**Mus musculus Interferon-inducible protein AIM2 (Aim2) [Q91VJ1]**

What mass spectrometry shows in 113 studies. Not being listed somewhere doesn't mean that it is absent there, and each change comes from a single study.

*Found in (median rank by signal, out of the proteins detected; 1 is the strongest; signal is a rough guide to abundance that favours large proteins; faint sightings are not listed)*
• E0771 cells; rank 920 of 6000 (1 study)
• pluripotent stem cells; rank 1200 of 7000 (1 study)
• IMG microglial cells; rank 1400 of 7700 (2 studies, 1200 to 1500)
• immortalized macrophages; rank 1600 of 4900 (1 study)
• iKras PDAC cells; rank 1700 of 5100 (1 study)
• hepatoma cells; rank 2300 of 8600 (1 study)
• bone marrow-derived dendritic cells; rank 1600 of 3200 (1 study)
• activated B cells; rank 2500 of 7800 (2 studies, 1500 to 3600)
• Hoxb8-derived macrophages; rank 2200 of 5100 (2 studies, 1700 to 2700)
• hematopoietic progenitor cells; rank 2500 of 6600 (1 study)
• MutuDC cells; rank 2500 of 6400 (1 study)
• large intestine; rank 2800 of 7300 (1 study)
• MH22a cells; rank 2600 of 6300 (1 study)
• Th2 cells; rank 2800 of 7200 (1 study)
• BV-2 cells; rank 2600 of 6100 (4 studies, 1500 to 3200)
• B cells; rank 2800 of 6800 (2 studies, 2300 to 3300)
• embryonic stem cells; rank 2400 of 5000 (13 studies, middle half 1800 to 3000)
• small intestine; rank 2400 of 5200 (1 study)
• T cells; rank 2900 of 7400 (1 study)
• cultured microglia; rank 2900 of 7000 (1 study)
• spinal cord macrophages; rank 3200 of 8400 (1 study)
• microglia; rank 2800 of 6300 (7 studies, 1700 to 5000)
• Hepa 1-6 cells; rank 2800 of 6100 (2 studies, 2600 to 2900)
• Hoxb8 progenitor cells; rank 2500 of 4800 (1 study)
• ML-1 cells; rank 3100 of 7000 (1 study)
• N9 microglia; rank 3000 of 6300 (1 study)
• blood progenitor cells; rank 3400 of 8300 (1 study)
• spleen B cells; rank 2900 of 5900 (2 studies, 2700 to 3000)
• natural killer cells; rank 2600 of 4600 (2 studies, 2300 to 2800)
• J774A.1 cells; rank 3000 of 5900 (1 study)
• immortalized bone marrow-derived macrophages; rank 2900 of 5700 (2 studies, 2800 to 3100)
• cytotoxic T cells; rank 3400 of 6600 (5 studies, 2600 to 3900)
• colon epithelial cells; rank 3500 of 7300 (2 studies, 3200 to 3900)
• RAW264.7 cells; rank 3100 of 5300 (3 studies, 3100 to 3500)
• Hoxb8-derived neutrophils; rank 2600 of 3900 (1 study)
• bone marrow; rank 3400 of 6200 (1 study)
• gastruloids; rank 3100 of 5000 (1 study)
• Ba/F3 cells; rank 3200 of 5300 (2 studies, 2500 to 3800)
• AML cells; rank 3300 of 5600 (1 study)
• hippocampus; rank 3700 of 6800 (1 study)
• cortex; rank 3700 of 6700 (1 study)
• LLC cells; rank 3400 of 5500 (1 study)
• BMA3.1A7 cells; rank 3400 of 5500 (1 study)
• activated splenocytes; rank 3300 of 5000 (1 study)
• CD8+ T cells; rank 4000 of 7100 (7 studies, 2400 to 4500)
• spleen; rank 4300 of 8200 (6 studies, 2400 to 5600)
• lymph node T cells; rank 4000 of 7000 (1 study)
• colon; rank 4500 of 8800 (3 studies, 2200 to 5800)
• primary neurons; rank 4600 of 9200 (1 study)
• bone marrow-derived macrophages; rank 3800 of 6300 (5 studies, 2300 to 4200)
• CD4+ T cells; rank 4200 of 7100 (4 studies, 3900 to 5300)
• CGR8 cells; rank 3900 of 6000 (1 study)
• splenic red pulp macrophages; rank 4200 of 6400 (1 study)
• colon epithelium (Mus musculus with Citrobacter rodentium); rank 4200 of 6300 (1 study)
• intestinal epithelial cells; rank 4600 of 7300 (1 study)
• blood myeloid cells; rank 4100 of 6000 (1 study)
• peritoneal macrophages; rank 4400 of 6800 (1 study)
• pancreatic cancer cells; rank 4500 of 7100 (1 study)
• Neuro-2a cells; rank 5000 of 7200 (2 studies, 4700 to 5200)

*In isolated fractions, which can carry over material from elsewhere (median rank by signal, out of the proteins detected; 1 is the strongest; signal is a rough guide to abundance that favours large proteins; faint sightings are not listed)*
• embryonic stem cells, nucleus; rank 660 of 3100 (1 study)
• embryonic stem cells, chromatin; rank 2100 of 7900 (1 study)

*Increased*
• TLR9 ligand added vs none, in wild-type B cells stimulated with anti-IgM and anti-CD40, in splenic CD23+ B cells from mice, purified and stimulated in vitro: 1.3x (n=4)
• TLR9 ligand added vs none, in Rock1 knockout B cells stimulated with anti-IgM and anti-CD40, in splenic CD23+ B cells from mice, purified and stimulated in vitro: 1.3x (n=4)
• anti-IgM (40 h) vs naive, in B cells purified from lymph nodes of adult C57BL/6 mice: 1.5x (n=3)
• CD3/CD28 activation for 48 h vs non-stimulated, empty vector, in primary CD4+ T cells from mice transduced with an empty vector: 1.5x (n=4)
• medium from Atg7 knockout adipocytes vs medium from wild type adipocytes, both on high-fat diet, in medium conditioned for 24 h by gonadal white adipose tissue adipocytes from high-fat-diet-fed mice: 1.7x (n=4)
• Slc6a6 (TauT) knockout vs wild type, in Lin-negative leukemia stem cells sorted from spleens of leukemic mice: 1.7x (n=5)
• LPS (100 ng/ml, 24 h) vs untrained, in macrophages differentiated in culture from mouse Hoxb8 progenitors with M-CSF: 1.6x (n=4)
• poly(I:C) (10 µg/ml, 24 h) vs untrained, in macrophages differentiated in culture from mouse Hoxb8 progenitors with M-CSF: 1.7x (n=4)
• Ndufs4 knockout vs non-targeting control, in allograft tumors of mouse melanoma cells grown in C57BL/6 mice: 2.5x (n=4)
• 4 weeks vs 1 week of age, in spleen of C57BL/6J mice: 2x (n=10)

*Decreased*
• Ant2 knockout vs wild type, in CD8 T cells from spleen of mice: quantified only in Wild type (n=5)
• CYLD-deficient vs wild-type, day 3 of reprogramming, in mouse embryonic fibroblasts and early iPSC colonies during reprogramming with Yamanaka factors: quantified only in WT day 3 (n=3)
• CYLD-deficient vs wild-type, day 4 of reprogramming, in mouse embryonic fibroblasts and early iPSC colonies during reprogramming with Yamanaka factors: quantified only in WT day 4 (n=3)
• 72 h of epiblast-like cell induction vs untreated, in mouse embryonic stem cells (E14TG2a) differentiated towards epiblast-like cells: 1.7x (n=4)
• serum/LIF steady state vs 2iL ground state, in mouse E14Tg2a embryonic stem cells: 3.5x (n=3)
• 2iL to serum/LIF for 1 day vs 2iL, in mouse E14Tg2a embryonic stem cells: 1.7x (n=3)
• 2iL to serum/LIF for 3 days vs 2iL, in mouse E14Tg2a embryonic stem cells: 1.5x (n=3)
• 2iL to serum/LIF for 7 days vs 2iL, in mouse E14Tg2a embryonic stem cells: 2.3x (n=3)
• 96 h vs 0 h, in mouse embryonic stem cell-derived gastruloids: 1.9x (n=3)
• 120 h vs 0 h, in mouse embryonic stem cell-derived gastruloids: 2.9x (n=3)
• cold (5 °C) vs thermoneutral (30 °C), 3 weeks, in subcutaneous white adipose tissue of male C57BL/6J mice: 1.6x (n=5)

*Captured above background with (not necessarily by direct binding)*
• double-stranded ISD vs single-stranded ISD DNA, in nucleic acid affinity pull-downs from lysates of mouse RAW 264.7 macrophages: 320x (n=4)

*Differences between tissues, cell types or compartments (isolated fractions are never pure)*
• BFP-positive vs reporter-negative cells, in FACS-sorted cells from mouse embryonic stem cell-derived gastruloids: quantified only in BFP-positive (n=3)